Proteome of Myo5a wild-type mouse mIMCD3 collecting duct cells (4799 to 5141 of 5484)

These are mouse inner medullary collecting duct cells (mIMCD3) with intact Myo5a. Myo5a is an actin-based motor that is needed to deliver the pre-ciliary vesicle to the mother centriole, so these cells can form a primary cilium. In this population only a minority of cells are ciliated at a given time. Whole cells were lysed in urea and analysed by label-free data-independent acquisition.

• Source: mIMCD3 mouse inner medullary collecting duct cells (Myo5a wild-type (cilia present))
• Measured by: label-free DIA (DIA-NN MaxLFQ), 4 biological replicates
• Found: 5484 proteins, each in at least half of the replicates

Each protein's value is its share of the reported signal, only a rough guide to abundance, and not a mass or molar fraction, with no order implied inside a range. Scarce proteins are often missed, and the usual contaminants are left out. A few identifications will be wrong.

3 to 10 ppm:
Aasdhppt [Q9CQF6]; Abcb6 [Q9DC29]; Abhd6 [Q8R2Y0]; Adam15 [O88839]; Adamts5 [Q9R001]; Adat1 [Q9JHI2]; Adss1 [P28650]; Aff1 [O88573]; Ago1 [Q8CJG1]; Alg5 [Q9DB25]; Ankrd11 [E9Q4F7]; Ankrd49 [Q8VE42]; Anks3 [Q9CZK6]; Antxr2 [Q6DFX2]; Ap4e1 [Q80V94]; Apc [Q61315]; Arhgap21 [Q6DFV3]; Arhgap35 [Q91YM2].
Arih2 [Q9Z1K6]; Atg2b [Q80XK6]; Atm [Q62388]; Atp2c1 [Q80XR2]; Atr [Q9JKK8]; Atxn3 [Q9CVD2]; Bag5 [Q8CI32]; Banp [Q8VBU8]; Bard1 [O70445]; Baz1a [O88379]; Bcap29 [Q61334]; Bcs1l [Q9CZP5]; Becn1 [O88597]; Bicd1 [Q8BR07]; Borcs5 [Q9D920]; Bpgm [P15327]; Brd3 [Q8K2F0]; Bsdc1 [Q80Y55].
C3 [P01027]; Cant1 [Q8VCF1]; Caskin2 [Q8VHK1]; Cbx4 [O55187]; Ccdc12 [Q8R344]; Ccdc88c [Q6VGS5]; Ccdc91 [Q9D8L5]; Cchcr1 [Q8K2I2]; Ccm2 [Q8K2Y9]; Ccz1 [Q8C1Y8]; Cdh6 [P97326]; Cdkal1 [Q91WE6]; Cdyl [Q9WTK2]; Cenpb [P27790]; Cenph [Q9QYM8]; Cenpu [Q8C4M7]; Cep135 [Q6P5D4]; Cep152 [A2AUM9].
Cep250 [Q60952]; Cep72 [Q9D3R3]; Cers5 [Q9D6K9]; Chd8 [Q09XV5]; Chek1 [O35280]; Churc1 [Q6DG52]; Coro2a [Q8C0P5]; Cpped1 [Q8BFS6]; Crbn [Q8C7D2]; Crebbp [P45481]; Creg1 [O88668]; Crocc [Q8CJ40]; Csad [Q9DBE0]; Cspp1 [B2RX88]; Ctdsp1 [P58466]; Daam1 [Q8BPM0]; Dcxr [Q91X52]; Ddb2 [Q99J79].
Ddx28 [Q9CWT6]; Ddx59 [Q9DBN9]; Dennd1a [Q8K382]; Dgkd [E9PUQ8]; Dhrs3 [O88876]; Dhx34 [Q9DBV3]; Dhx57 [Q6P5D3]; Dlgap5 [Q8K4R9]; Dnajb2 [Q9QYI5]; Dop1b [Q3UHQ6]; Dpp9 [Q8BVG4]; Dus2 [Q9D7B1]; Dysf [Q9ESD7]; Eef2k [O08796]; Ehd2 [Q8BH64]; Ell [O08856]; Enpp1 [P06802]; Epb41l4a [P52963].
Eps8 [Q08509]; Esco2 [Q8CIB9]; Espl1 [P60330]; Etv6 [P97360]; Exd2 [Q8VEG4]; Exog [Q8C163]; Ext2 [P70428]; Fan1 [Q69ZT1]; Fancg [Q9EQR6]; Fastkd5 [Q7TMV3]; Fat3 [Q8BNA6]; Fbxo28 [Q8BIG4]; Fdft1 [P53798]; Fibp [Q9JI19]; Fkbp7 [O54998]; Fmnl2 [A2APV2]; Focad [A2AKG8]; Fpgs [P48760].
Ftl1 [P29391]; Fut8 [Q9WTS2]; Gba2 [Q69ZF3]; Gclm [O09172]; Ghdc [Q99J23]; Gja1 [P23242]; Gkap1 [Q9JMB0]; Gle1 [Q8R322]; Gne [Q91WG8]; Gpatch1 [Q9DBM1]; Gpc6 [Q9R087]; Gpsm1 [Q6IR34]; Gsdme [Q9Z2D3]; Gtpbp3 [Q923K4]; Gtse1 [Q8R080]; Gvin1 [Q80SU7]; Gxylt1 [Q3UHH8]; Haus8 [Q99L00].
Hdac4 [Q6NZM9]; Homer1 [Q9Z2Y3]; Hps6 [Q8BLY7]; Ifrd1 [P19182]; Ift70a2/Ift70a1/Ift70b [A2AKQ8]; Ing4 [Q8C0D7]; Inpp1 [P49442]; Inpp5k [Q8C5L6]; Irgq [Q8VIM9]; Irs1 [P35569]; Itfg2 [Q91WI7]; Itpr3 [P70227]; Itprid2 [Q922B9]; Jcad [Q5DTX6]; Kank3 [Q9Z1P7]; Kdm6a [O70546]; Kiaa0232 [Q80U59]; Kif4 [P33174].
Klhdc7a [A2APT9]; Klhdc8a [Q91XA8]; Klhl11 [Q8CE33]; Klhl9 [Q6ZPT1]; Kmt2d [Q6PDK2]; Kmt5c [Q6Q783]; Kptn [Q8VCX6]; Krr1 [Q8BGA5]; Lamtor5 [Q9D1L9]; Lclat1 [Q3UN02]; Lin54 [Q571G4]; Llph [Q9D945]; Lrrc8c [Q8R502]; Lrrcc1 [Q69ZB0]; Lrrk1 [Q3UHC2]; Lyrm2 [Q8R033]; Lztr1 [Q9CQ33]; Mad2l1bp [Q9DCX1].
Maip1 [Q8BHE8]; Man2a1 [P27046]; Man2c1 [Q91W89]; Map1lc3b [Q9CQV6]; Map4k3 [Q99JP0]; Map7d1 [A2AJI0]; Mapkap1 [Q8BKH7]; Marchf7 [Q9WV66]; Med27 [Q9DB40]; Melk [Q61846]; Metap1d [Q9CPW9]; Mettl1 [Q9Z120]; Mettl2 [Q8BMK1]; Mfn2 [Q80U63]; Mical3 [Q8CJ19]; Micall1 [Q8BGT6]; Mkrn2 [Q9ERV1]; Mocs1 [Q5RKZ7].
Mocs3 [A2BDX3]; Mpp2 [Q9WV34]; Mpv17 [P19258]; Mrm1 [Q99J25]; Mrpl30 [Q9D7N6]; Mrps14 [Q9CR88]; Msrb2 [Q78J03]; Mtmr1 [Q9Z2C4]; Mtmr6 [Q8VE11]; Mtpap [Q9D0D3]; Myh7b [A2AQP0]; Nagpa [Q8BJ48]; Nbea [Q9EPN1]; Ncald [Q91X97]; Ncam1 [P13595]; Ncdn [Q9Z0E0]; Nceh1 [Q8BLF1]; Ncoa2 [Q61026].
Nde1 [Q9CZA6]; Ndufaf5 [A2APY7]; Nfya [P23708]; Nhlrc3 [Q8CCH2]; Noa1 [Q9JJG9]; Noc3l [Q8VI84]; Npat [Q8BMA5]; Nprl3 [Q8VIJ8]; Nrbp2 [Q91V36]; Numbl [O08919]; Ofd1 [Q80Z25]; Oplah [Q8K010]; Oxsm [Q9D404]; P3h4 [Q8K2B0]; Pacs2 [Q3V3Q7]; Parvb [Q9ES46]; Pcgf6 [Q99NA9]; Pcif1 [P59114].
Phc2 [Q9QWH1]; Phlda3 [Q9WV95]; Pias4 [Q9JM05]; Pign [Q9R1S3]; Pik3c3 [Q6PF93]; Pik3r1 [P26450]; Pikfyve [Q9Z1T6]; Pitpnc1 [Q8K4R4]; Pknox1 [O70477]; Pla2g6 [P97819]; Plcg2 [Q8CIH5]; Plekhf2 [Q91WB4]; Plekhh3 [Q8VCE9]; Plekho2 [Q8K124]; Plxnb1 [Q8CJH3]; Polr2m [Q6P6I6]; Polr3f [Q921X6]; Ppcs [Q8VDG5].
Ppie [Q9QZH3]; Ppm1l [Q8BHN0]; Prkd3 [Q8K1Y2]; Prpf18 [Q8BM39]; Prpf40b [Q80W14]; Splicing factor C9orf78 homolog (Q3TQI7); UPF0711 protein C18orf21 homolog (Q5XFZ0); Uncharacterized protein KIAA1143 homolog (Q8K039); Qtrt1 [Q9JMA2]; Ralbp1 [Q62172]; Rbbp8 [Q80YR6]; Rbm38 [Q62176]; Rcor2 [Q8C796]; Rcor3 [Q6PGA0]; Recql [Q9Z129]; Recql4 [Q75NR7]; Rhob [P62746]; Rmdn1 [Q9DCV4].
Rnaseh2b [Q80ZV0]; Rnd3 [P61588]; rp9 [P97762]; Rpusd2 [Q149F1]; Rrp36 [Q3UFY0]; Rybp [Q8CCI5]; S100a4 [P07091]; Scarf2 [P59222]; Sdhd [Q9CXV1]; Sec14l1 [A8Y5H7]; Sec14l2 [Q99J08]; Sephs2 [P97364]; Setd7 [Q8VHL1]; Sgpp1 [Q9JI99]; Sh3d19 [Q91X43]; Shprh [Q7TPQ3]; Siae [P70665]; Sirt6 [P59941].
Ska1 [Q9CPV1]; Skt [A2AQ25]; Slc20a2 [Q80UP8]; Slc33a1 [Q99J27]; Slc9a1 [Q61165]; Smg5 [Q6ZPY2]; Spint2 [Q9WU03]; Sqle [P52019]; Ssbp3 [Q9D032]; Ssr3 [Q9DCF9]; Stard13 [Q923Q2]; Stim2 [P83093]; Stt3b [Q3TDQ1]; Taok3 [Q8BYC6]; Tapbp [Q9R233]; Tbc1d4 [Q8BYJ6]; Tecpr1 [Q80VP0]; Terf1 [P70371].
Tgfbrap1 [Q3UR70]; Tgoln1 [Q62313]; Thap12 [Q9CUX1]; Them6 [Q80ZW2]; Tk1 [P04184]; Tle5 [P63002]; Tmem177 [Q8BPE4]; Tmem43 [Q9DBS1]; Tnks [Q6PFX9]; Top2b [Q64511]; Tor2a [Q8R1J9]; Tox4 [Q8BU11]; Tpcn1 [Q9EQJ0]; Tprn [A2AI08]; Traf3ip1 [Q149C2]; Traf4 [Q61382]; Traf6 [P70196]; Trappc2 [Q9CQP2].
Trmu [Q9DAT5]; Trnau1ap [Q80VC6]; Trub1 [Q8C0D0]; Tsc2 [Q61037]; Tsc22d4 [Q9EQN3]; Txlng [Q8BHN1]; Txnrd3 [Q99MD6]; Tyk2 [Q9R117]; Ube2e3 [P52483]; Ubtd2 [Q6PGH0]; Ugt8 [Q64676]; Ulk1 [O70405]; Uqcc1 [Q9CWU6]; Uri1 [Q3TLD5]; Usp25 [P57080]; Usp30 [Q3UN04]; Usp40 [Q8BWR4]; Usp54 [Q8BL06].
Uvrag [Q8K245]; Vnn1 [Q9Z0K8]; Vps33b [P59016]; Wdr6 [Q99ME2]; Wdr62 [Q3U3T8]; Wfs1 [P56695]; Xrn1 [P97789]; Zc3h11a [Q6NZF1]; Zdhhc20 [Q5Y5T1]; Zdhhc5 [Q8VDZ4]; Zfyve21 [Q8VCM3]; Zfyve26 [Q5DU37]; Zhx3 [Q8C0Q2]; Znf385a [Q8VD12]; Znf598 [Q80YR4]; Znf638 [Q61464]; Znfx1 [Q8R151]; Zranb3 [Q6NZP1].
Zrsr2-ps1 [Q64707].